# Homo sapiens SMAD5 – Mothers against decapentaplegic homolog 5

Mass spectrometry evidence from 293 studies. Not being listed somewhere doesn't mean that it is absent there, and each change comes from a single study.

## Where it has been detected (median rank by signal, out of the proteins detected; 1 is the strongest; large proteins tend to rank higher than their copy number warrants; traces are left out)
Ewing sarcoma cells: no. 690 of 7300 (1 study)
KCNR cells: no. 1100 of 8700 (1 study)
MAST109 cells: no. 1200 of 8700 (1 study)
Mast97 cells: no. 1200 of 8700 (1 study)
NCI-H292 cells: no. 1600 of 6000 (1 study)
hESC-derived organoids: no. 1900 of 7200 (1 study)
ovarian tumor: no. 2100 of 8900 (1 study)
colorectal cancer organoids: no. 1900 of 6400 (1 study)
A549-ACE2 cells (Homo sapiens with Severe acute respiratory syndrome coronavirus 2): no. 1700 of 5200 (1 study)
A549-ACE2 cells: no. 1800 of 5100 (1 study)
Flp-In T-REx 293 cells: no. 2400 of 8300 (1 study)
D283 Med cells: no. 2600 of 9600 (1 study)
MFM223 and MDA-MB-231 cells: no. 2200 of 6900 (1 study)
GSC456 glioblastoma stem cells: no. 2300 of 7000 (1 study)
LM2 cells: no. 2600 of 7400 (1 study)
SUM159PT cells: no. 2500 of 6800 (2 studies, 1100 to 3900)
iPSC-derived midbrain progenitor cells: no. 2500 of 6700 (1 study)
MM.1S cells: no. 2600 of 7000 (3 studies, 2200 to 4100)
HD-MB03 cells: no. 2100 of 4300 (2 studies, 2000 to 2200)
skin organoid epidermis: no. 2700 of 7100 (1 study)
aortic smooth muscle cells: no. 2300 of 5300 (1 study)
KMS-34 cells: no. 2200 of 4700 (1 study)
cultured adipocytes: no. 2500 of 6000 (1 study)
SK-N-BE(2) cells (Homo sapiens with Human alphaherpesvirus 3): no. 2400 of 5600 (1 study)
medulloblastoma: no. 3000 of 8200 (1 study)
medulloblastoma tumor: no. 3000 of 8300 (1 study)
adrenal gland: no. 2500 of 5600 (2 studies, 1800 to 3200)
NCI-H929 cells: no. 3100 of 8500 (1 study)
SK-N-BE(2) cells: no. 2500 of 5600 (1 study)
BT40 cells: no. 2300 of 4600 (1 study)
SNU-423 cells: no. 2800 of 6600 (1 study)
lentoid bodies: no. 3200 of 8700 (1 study)
prostate cancer cells: no. 3200 of 8400 (2 studies, 3100 to 3200)
H4 cells: no. 2500 of 5100 (1 study)
OVCAR-3 cells: no. 3000 of 7300 (1 study)
HAP1 cells: no. 3000 of 7100 (5 studies, 900 to 5900)
HEK293T cells: no. 3000 of 7100 (20 studies, middle half 2400 to 4000)
SF188 cells: no. 1900 of 2800 (1 study)
left atrium: no. 2600 of 5300 (1 study)
Hep3B2.1-7 cells: no. 2900 of 6600 (1 study)
BE(2)-C cells: no. 3100 of 7400 (1 study)
SK-N-SH cells (Homo sapiens with Severe acute respiratory syndrome coronavirus 2): no. 2500 of 4600 (1 study)
LX-2 cells: no. 3100 of 7300 (2 studies, 3000 to 3200)
cultured breast cell line: no. 3100 of 6900 (1 study)
KM12 cells: no. 3000 of 6700 (1 study)
left ventricle: no. 2700 of 5000 (1 study)
ovary: no. 2300 of 3600 (2 studies, 1200 to 3300)
ARPE-19 cells: no. 3100 of 6600 (2 studies, 2900 to 3300)
MD55A3 cells: no. 3300 of 7700 (1 study)
iPSC-derived cardiomyocytes: no. 3100 of 6500 (3 studies, 2700 to 7000)
HEK293 cells: no. 3200 of 7100 (24 studies, middle half 2400 to 4300)
U2OS cells: no. 3400 of 8000 (4 studies, 1800 to 6900)
1321N1 cells: no. 4000 of 11000 (1 study)
right atrium: no. 2800 of 5300 (1 study)
induced pluripotent stem cells: no. 3400 of 8000 (3 studies, 2900 to 6300)
kidney tubular epithelial cells: no. 3700 of 9200 (1 study)
cerebellum: no. 2400 of 3900 (1 study)
cerebral organoids: no. 3400 of 7800 (1 study)
OV81.2 cells: no. 3300 of 7200 (1 study)
2-cell embryo: no. 3100 of 6100 (1 study)
OV231 cells: no. 3400 of 7200 (1 study)
tumor: no. 3200 of 6200 (1 study)
HEK293 Flp-In cells: no. 3700 of 8400 (1 study)
diffuse intrinsic pontine glioma cells: no. 2500 of 3800 (1 study)
midbrain organoids: no. 3200 of 6300 (1 study)
HT-1080 cells: no. 3300 of 6500 (2 studies, 2900 to 3700)
Burkitt lymphoma tumor: no. 2900 of 4900 (1 study)
SH-SY5Y cells: no. 3600 of 7500 (9 studies, middle half 2900 to 4200)
SEM cells: no. 3800 of 8100 (1 study)
foreskin fibroblasts: no. 4000 of 9000 (1 study)
SK-MEL-239 cells: no. 2900 of 4700 (1 study)
LS1034 cells: no. 3800 of 7900 (1 study)
colon organoids: no. 3700 of 7500 (1 study)
SW480 cells: no. 3800 of 7700 (4 studies, 2000 to 5500)
PEO1 cells: no. 3400 of 6300 (1 study)
SK-N-BE(2)-C cells: no. 3000 of 4700 (1 study)
MEL202 R625G-DEG cells: no. 3900 of 7900 (1 study)
PANC-1 cells: no. 3900 of 7800 (3 studies, 3000 to 5200)
KM12SM cells: no. 3600 of 6700 (1 study)
BT-549 cells: no. 3800 of 7500 (1 study)
iPSC-derived myoblasts: no. 3400 of 5700 (1 study)
pancreatic cancer cells: no. 3800 of 7000 (2 studies, 3700 to 3800)
tumor pericytes: no. 3400 of 5600 (1 study)
SaOS-2 cells: no. 3800 of 7000 (1 study)
pericytes: no. 3600 of 6500 (1 study)
Jurkat cells: no. 4000 of 8100 (2 studies, 3800 to 4300)
ovarian clear cell carcinoma cells: no. 3500 of 6100 (1 study)
low-grade serous ovarian carcinoma cell lines: no. 3300 of 5500 (1 study)
N/TERT keratinocytes: no. 3100 of 4700 (1 study)
MelJuSo cells: no. 3700 of 6700 (1 study)
K029A cells: no. 3600 of 6300 (1 study)
exocrine pancreas: no. 3700 of 6700 (1 study)
Flp-In 293 cells: no. 4000 of 7700 (1 study)
N/TERT-1 keratinocytes: no. 3800 of 6900 (1 study)
embryonic stem cells: no. 4300 of 9000 (1 study)
MIA PaCa-2 cells: no. 3700 of 6500 (4 studies, 2600 to 6000)
mammary epithelial and breast cancer cell lines: no. 3000 of 4300 (1 study)
Merkel cell carcinoma xenograft tumor (Homo sapiens with Mus musculus): no. 4700 of 11000 (1 study)
blastocyst: no. 3500 of 5800 (1 study)
Panc 10.05 cells: no. 3400 of 5500 (1 study)
UM-UC-3 cells: no. 3300 of 5200 (1 study)
A673 cells: no. 3700 of 6300 (1 study)
H1299 cells: no. 4000 of 7500 (2 studies, 3600 to 4400)
colorectal tumor: no. 4600 of 10000 (1 study)
KM12C cells: no. 3800 of 6800 (1 study)
kidney: no. 3700 of 6400 (1 study)
pericytes (Homo sapiens with Human immunodeficiency virus 1 with Severe acute respiratory syndrome coronavirus 2): no. 3800 of 6500 (1 study)
HEK293T cells (Homo sapiens with Severe acute respiratory syndrome coronavirus 2): no. 3400 of 5200 (1 study)
HCCLM3 cells: no. 3600 of 5800 (1 study)
pericytes (Homo sapiens with Severe acute respiratory syndrome coronavirus 2): no. 3800 of 6500 (1 study)
EGI-1 cells: no. 3600 of 5800 (1 study)
T-REx-293 cells: no. 4500 of 8900 (1 study)
Huh7 cells: no. 4000 of 7200 (3 studies, 3900 to 6000)
MRC-5 cells: no. 3700 of 5900 (1 study)
JJN-3 cells: no. 4400 of 8400 (1 study)
thoracic aorta: no. 3900 of 6800 (1 study)
SKOV3-IP1 cells: no. 3800 of 6300 (1 study)
umbilical vein endothelial cells: no. 3900 of 6500 (1 study)
Ewing sarcoma xenograft tumors (Homo sapiens with Mus musculus): no. 3600 of 5600 (1 study)
Calu-3 cells (Homo sapiens with Severe acute respiratory syndrome coronavirus 2): no. 4200 of 7500 (2 studies, 3900 to 4400)
Caco-2 cells: no. 3700 of 5900 (2 studies, 2500 to 4900)
A375 cells: no. 4100 of 7100 (6 studies, 3600 to 4900)
MDA-MB-231 cells: no. 3700 of 5900 (9 studies, middle half 2800 to 4400)
MCF10A cells: no. 4200 of 7400 (3 studies, 3400 to 5300)
pancreatic islets: no. 3700 of 5800 (2 studies, 3200 to 4200)
K562 cells: no. 4200 of 7500 (6 studies, 2600 to 5600)
Caco-2 cells (Homo sapiens with Severe acute respiratory syndrome coronavirus 2): no. 3500 of 5200 (3 studies, 2600 to 5000)
DLD-1 cells: no. 4600 of 8900 (3 studies, 1600 to 5800)
AML cells: no. 4000 of 6600 (1 study)
OVCAR-8 cells: no. 3900 of 6300 (2 studies, 3200 to 4600)
HCT-15 cells: no. 3600 of 5400 (1 study)
dermal fibroblasts: no. 3700 of 5700 (1 study)
A-498 cells: no. 4200 of 7400 (1 study)
MRC-5 cells (Homo sapiens with Simian adenovirus Y25 with Severe acute respiratory syndrome coronavirus 2): no. 3800 of 5900 (1 study)
HepG2 cells: no. 4400 of 8000 (4 studies, 3300 to 6200)
A549 cells: no. 4200 of 7400 (9 studies, middle half 3800 to 4800)
MCF7 cells: no. 4300 of 7500 (6 studies, 3100 to 5400)
T47D cells: no. 3800 of 5900 (1 study)
iPSC-derived macrophages: no. 3600 of 5300 (1 study)
SNU-C5 cells (Homo sapiens with Escherichia coli): no. 4700 of 9100 (1 study)
VCaP cells: no. 4200 of 7100 (1 study)
glioma stem cells: no. 4600 of 8500 (2 studies, 4000 to 5200)
Huh7 cells (Homo sapiens with SARS coronavirus): no. 4000 of 6500 (1 study)
proximal tubular epithelial cells: no. 4000 of 6400 (1 study)
pancreas: no. 4000 of 6400 (1 study)
cervical squamous cell carcinoma cells: no. 4100 of 6300 (1 study)
GAMG cells: no. 4400 of 7400 (1 study)
LS180 cells: no. 5400 of 11000 (1 study)
iPSC-derived cardiac cells: no. 4300 of 6800 (1 study)
BT-20 cells: no. 4600 of 8100 (1 study)
SNU-C5 cells: no. 4600 of 8000 (1 study)
fibroblasts (Homo sapiens with Murine respirovirus): no. 4400 of 7300 (1 study)
choroid plexus organoids: no. 4100 of 6300 (1 study)
1BR3-hTERT cells: no. 4400 of 7400 (1 study)
pancreatic neuroendocrine neoplasm: no. 4300 of 7000 (1 study)
fibroblasts: no. 4400 of 7300 (1 study)
luminal progenitor cells: no. 4000 of 5800 (1 study)
HCT116 cells: no. 4700 of 8100 (8 studies, middle half 3700 to 5100)
SK-MEL-2 cells: no. 4200 of 6600 (1 study)
MDA-MB-468 cells: no. 5500 of 11000 (1 study)
SW620 cells: no. 4400 of 7000 (2 studies, 3900 to 4900)
TIG-3 cells: no. 4300 of 6700 (1 study)
head and neck squamous cell carcinoma tumor: no. 5100 of 9200 (1 study)
THP-1 cells: no. 4200 of 6200 (3 studies, 3300 to 4500)
mesenchymal stem cells: no. 4300 of 6300 (1 study)
trophectoderm-like cells: no. 5000 of 8600 (1 study)
A549 cells (Homo sapiens with Simian adenovirus Y25 with Severe acute respiratory syndrome coronavirus 2): no. 4300 of 6400 (1 study)
PC-3 cells: no. 4500 of 7000 (2 studies, 3800 to 5200)
renal proximal tubular epithelial cells: no. 4300 of 6400 (1 study)
renal proximal tubular epithelial cells (Homo sapiens with BK polyomavirus): no. 4300 of 6400 (1 study)
iPSC-derived neuronal cells: no. 4800 of 7600 (1 study)
COR-L24 cells: no. 5000 of 8500 (1 study)
HMC3 cells: no. 4900 of 8100 (2 studies, 4800 to 5000)
SW1990 cells: no. 4600 of 7000 (1 study)
LPS141 cells: no. 4500 of 6600 (1 study)
OCI-Ly1 cells: no. 4900 of 7900 (1 study)
T-ALL cells: no. 4800 of 7500 (1 study)
mesangial cells: no. 4600 of 6800 (1 study)
RKO cells: no. 4800 of 7300 (2 studies)
transplanted colon organoids: no. 4600 of 6700 (1 study)
HFFF2 cells: no. 4600 of 6700 (1 study)
THP-1 macrophages: no. 4700 of 7100 (1 study)
LNCaP AI cells: no. 4600 of 6700 (1 study)
293T cells: no. 4900 of 7600 (1 study)
breast tumor: no. 4600 of 6700 (1 study)
A2780 cells: no. 4800 of 7300 (1 study)
293T cells (Homo sapiens with Severe acute respiratory syndrome coronavirus 2): no. 4900 of 7600 (1 study)
IMR-90 cells: no. 5200 of 8500 (1 study)
prefrontal cortex: no. 5300 of 8500 (1 study)
lymphoma cell lines: no. 5500 of 9100 (1 study)
HT-29 cells: no. 5000 of 7500 (1 study)
THP-1 macrophages (Homo sapiens with Vaccinia virus): no. 4900 of 7200 (1 study)
skin fibroblasts: no. 5000 of 7300 (2 studies, 3900 to 6000)
melanoma cells: no. 5000 of 7400 (1 study)
KYSE-270 cells: no. 5400 of 8300 (1 study)
HaCaT cells: no. 5600 of 9000 (2 studies, 5100 to 6200)
aortic endothelial cells: no. 5600 of 8600 (1 study)
pancreatic tumor: no. 5300 of 7600 (1 study)
lung endothelial cells: no. 5600 of 8500 (1 study)
brain endothelial cells: no. 5600 of 8500 (1 study)
NALM-6 cells: no. 5500 of 8100 (1 study)
HUVEC: no. 5700 of 8500 (1 study)
SK-MEL-28 cells: no. 6500 of 11000 (1 study)
liver endothelial cells: no. 5800 of 8400 (1 study)
embryoid bodies: no. 6300 of 9500 (1 study)

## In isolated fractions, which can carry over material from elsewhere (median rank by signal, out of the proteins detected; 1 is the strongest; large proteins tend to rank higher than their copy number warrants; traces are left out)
LAPC-4 cells, extracellular vesicles: no. 1400 of 5600 (1 study)

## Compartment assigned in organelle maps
nucleus: Flp-In 293 cells, CFBE41o- cells

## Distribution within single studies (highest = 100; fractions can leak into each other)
CAL-51 cells 100, T47D cells 91, MDA-MB-157 cells 86, SUM149PT cells 71, down to HCC1143 cells 45
SH-4 cells 100, SK-MEL-1 cells 70, A375 cells 64, SK-MEL-3 cells 49, down to G-361 cells 32
MN-60 cells 100, SEM cells 83, 380 cells 82, RPMI-8402 cells 76, down to DND-41 cells 18
HEK293T cells 100, SK-N-AS cells 72, Jurkat cells 49, CAL-33 cells 33
RPE1 cells 100, HEK293T cells 88, HCT116 cells 63, U2OS cells 54
PANC-1 cells 100, Panc 10.05 cells 72, MIA PaCa-2 cells 49, HPAC cells 39, down to AsPC-1 cells 14
K562 cells 100, NOMO-1 cells 56, MOLM-16 cells 38
fractions of HEK293T cells: whole 100, microsomes 64, REEP5-positive ER membrane vesicles 57

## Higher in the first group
covalent PIN1 inhibitor CL71 vs DMSO — cultured human cells — 1.3× (n=2)
TSPAN2 overexpression vs CD63 overexpression — extracellular vesicles from human HEK-293T cells — 1.6× (n=3)
day 4 of differentiation vs day 0 iPSCs — human Ff-I01 iPSCs differentiated into hepatocyte-like cells in 2D culture — 1.7× (n=2)
heterozygous USP7 knockout vs wild type, undifferentiated — human SH-SY5Y neuroblastoma cells — 1.6× (n=3)
reconditioning with whole blood vs decellularized — tissue-engineered human veins — 1.5× (n=15)

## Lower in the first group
novel reassortant OROV infection vs mock — brain organoids derived from human induced pluripotent stem cells — quantified only in Mock (n=3)
ancestral SARS-CoV-2 (3 days) vs not infected — human Calu-3 lung adenocarcinoma cells — 1.3× (n=3)
ancestral SARS-CoV-2 (7 days) vs UV-inactivated ancestral virus — human Calu-3 lung adenocarcinoma cells — 1.4× (n=3)
ancestral SARS-CoV-2 (7 days) vs not infected — human Calu-3 lung adenocarcinoma cells — 1.4× (n=3)
alpha variant SARS-CoV-2 (7 days) vs not infected — human Calu-3 lung adenocarcinoma cells — 1.5× (n=3)
interferon gamma (600 ng/ml, 48 h) vs DMSO vehicle control — colorectal cancer patient-derived organoid cells expanded in culture — 1.7× (n=3)
cortical organoids (IDMA medium) vs undifferentiated iPSCs — 10-week cortical organoids differentiated from human induced pluripotent stem cells vs human induced pluripotent stem cells (UCLiOO017-A-1 line) — 3.7× (n=3)
Torin plus ATR inhibitor vs Torin alone — cultured human cells (FamB set) — 1.3× (n=4)
LIN28B siRNA vs non-targeting control siRNA — human Daoy medulloblastoma cells — 1.9× (n=3)
BI03058451 (1 µM, 24 h) vs DMSO — human HEK293 cells — 1.5× (n=3)
cycloheximide (100 µg/ml, 24 h) vs DMSO — human HEK293 cells — 1.4× (n=3)
CC-885 (1 µM, 24 h) vs DMSO — human HEK293 cells — 1.5× (n=3)
chronic heat stress 39 °C for 4 days vs 37 °C, Hsp90α knockout — human HEK293T cells — 1.6× (n=3)
14 days on 3D PDMS scaffolds vs day 0 — CD34-positive hematopoietic stem cells from mobilized peripheral blood of healthy donors, expanded in vitro — 3.7× (n=4)
narciclasine (24 h) vs DMSO — human HMC3 microglial cells — 1.7× (n=3)
Torin2 (24 h) vs DMSO — human HMC3 microglial cells — 1.8× (n=3)
Inflachromene (5 days) vs untreated — proliferative early-passage human IMR90 lung fibroblasts — 1.7× (n=3)
induced hepatocytes vs iPSCs, both control — induced hepatocytes differentiated from human iPSCs in culture vs human induced pluripotent stem cells — 1.6× (n=5)
iPSC 201B7 vs parental dermal fibroblasts — human induced pluripotent stem cells 201B7 vs human dermal fibroblasts HDF1388 in culture — 1.8× (n=3)
day 60 vs day 5 of maturation, wild type — human iPSC-derived cardiomyocytes — 4.1× (n=3)
day 5 vs day 0 of doxycycline-induced NGN3 differentiation — human NGN3-inducible iPSC-derived neurons (NGN3m line) differentiated in culture — 1.8× (n=3)
day 13 of differentiation vs day 0 iPSCs — human Ff-I01 iPSCs differentiated into hepatocyte-like cells in 2D culture — 1.5× (n=3)
day 17 of differentiation vs day 0 iPSCs — human Ff-I01 iPSCs differentiated into hepatocyte-like cells in 2D culture — 2× (n=2)
palbociclib (7 days) vs DMSO, in serum-containing medium — human MDA-MB-231 breast cancer cells — 1.3× (n=2)
E14 (1 µM, 18 h) vs DMSO — human MM.1S multiple myeloma cells — 1.8× (n=4)
5 uM brequinar (7 days) vs DMSO — human PaTu-8902 pancreatic cancer cells — 1.5× (n=3)
differentiated vs undifferentiated, wild type — human SH-SY5Y neuroblastoma cells — 1.9× (n=3)
differentiation for 10 days vs undifferentiated, wild type — human SH-SY5Y neuroblastoma cells — 2.3× (n=3)
heat-inactivated MVA (12 h) vs mock-infected (12 h) — PMA-differentiated human THP-1 macrophages — 1.3× (n=2)

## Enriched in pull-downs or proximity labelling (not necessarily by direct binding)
wild-type TTP-APEX2 pull-down vs GFP-APEX2 pull-down — streptavidin pull-downs of APEX2-labelled proteins from human HEK293 cells expressing APEX2-fused constructs — 2.9× (n=3)
late endosome/lysosome APEX2 (LAMTOR1) vs cytosolic APEX2 (NES) — streptavidin pull-downs of APEX2-biotinylated proteins from human HEK293T cells — 2× (n=3)
PRICKLE3 miniTurboID vs miniTurboID alone — streptavidin pull-downs of biotinylated proteins from human HEK293 T-REx cells expressing miniTurboID-V5 — 4.4× (n=5)

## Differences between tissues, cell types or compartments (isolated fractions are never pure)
nuclear fraction vs cytoplasmic fraction — Homo sapiens HEK293F cells — 2× higher (n=4)
microsomes vs cell lysate — human HEK293T cells expressing cleavable epitope-tagged REEP5 — 1.6× lower (n=3)
microsomes vs cell lysate — human HEK293T cells expressing cleavable epitope-tagged SEC61b — 1.6× lower (n=3)
100,000 g pellet vs 10,000 g pellet — extracellular vesicles from conditioned medium of human Jurkat cells — 2× higher (n=3)
MoVes vs small EVs — extracellular vesicles from human MDA-MB-231 breast cancer cells — 1.5× lower (n=3)

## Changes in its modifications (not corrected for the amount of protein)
S465 phosphorylation (Q99717): 10% serum (10 min) vs untreated — human HaCaT cells — 1.8× lower (n=4)
S79 phosphorylation (Q99717): 30 min anti-IgM stimulation vs unstimulated, both with DMSO solvent — human BL-2 Burkitt lymphoma cells — 2.9× higher (n=2)
T322 phosphorylation (Q99717): 30 min anti-IgM stimulation vs unstimulated, both with DMSO solvent — human BL-2 Burkitt lymphoma cells — 9× higher (n=2)